POL30, Proliferating cell nuclear antigen, Saccharomyces cerevisiae

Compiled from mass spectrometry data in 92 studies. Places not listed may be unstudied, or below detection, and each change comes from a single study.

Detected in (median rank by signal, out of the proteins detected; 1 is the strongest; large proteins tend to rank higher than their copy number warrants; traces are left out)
cultured cells [#530 of 2900 (87 studies, middle half 420 to 690)]
meiotic cells [#520 of 2600 (1 study)]
colonies [#550 of 2500 (1 study)]

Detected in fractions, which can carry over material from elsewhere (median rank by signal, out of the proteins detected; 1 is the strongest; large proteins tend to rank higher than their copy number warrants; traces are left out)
cultured cells, soluble fraction [#350 of 2700 (3 studies, 340 to 500)]
cultured cells, cytosol [#420 of 2600 (1 study)]
cultured cells, insoluble fraction [#620 of 2800 (1 study)]
cultured cells, chromatin [#1400 of 4600 (1 study)]

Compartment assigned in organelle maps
nucleus [yeast cells]

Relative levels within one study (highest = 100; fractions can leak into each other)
fractions of cultured cells: whole 100, carbonate-washed membranes 9, crude membranes 8, ER membranes, Rtn1 immunoisolation 6
fractions of cultured cells: cytosol 100, 3,000 g pellet 28, 1,000 g pellet 27, 12,000 g pellet 22, down to 78,000 g pellet 7

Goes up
10 h vs 0 h in sporulation medium, in diploid SK1 budding yeast cells: 1.5x (n=3)
desiccated and rehydrated soluble fraction vs total lysate, in clarified lysate of Saccharomyces cerevisiae BY4742 cells from log-phase culture: 2.1x (n=3)
prior heat shock vs no heat shock, 1 h glucose starvation, in haploid Saccharomyces cerevisiae cells grown in SCD medium: 1.7x (n=4)
prior heat shock vs no heat shock, 20 h glucose starvation, in haploid Saccharomyces cerevisiae cells grown in SCD medium: 1.8x (n=4)

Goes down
Zeocin vs untreated, in wild-type cells, in chromatin fraction of alpha-factor G1-arrested Saccharomyces cerevisiae cells: 1.4x (n=3)
0.45 mM H2O2 (15 min) vs untreated, monosome fraction, in sucrose gradient fractions of formaldehyde-crosslinked cytoplasmic extracts from Saccharomyces cerevisiae BY4741 cells: 1.7x (n=4)